Title: PIP4K2C Phosphatidylinositol-5-phosphate 4-kinase type 2 gamma in Chlorocebus sabaeus

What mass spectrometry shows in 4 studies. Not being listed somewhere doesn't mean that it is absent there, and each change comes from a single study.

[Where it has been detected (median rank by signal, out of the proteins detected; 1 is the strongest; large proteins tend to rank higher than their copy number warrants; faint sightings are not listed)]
- COS-7 cells  no. 1600 of 7900 (1 study)
- Vero E6 cells  no. 1400 of 5100 (2 studies, 850 to 2000)
- Vero E6 cells (Chlorocebus sabaeus with Severe acute respiratory syndrome coronavirus 2)  no. 1800 of 4400 (3 studies, 1700 to 2100)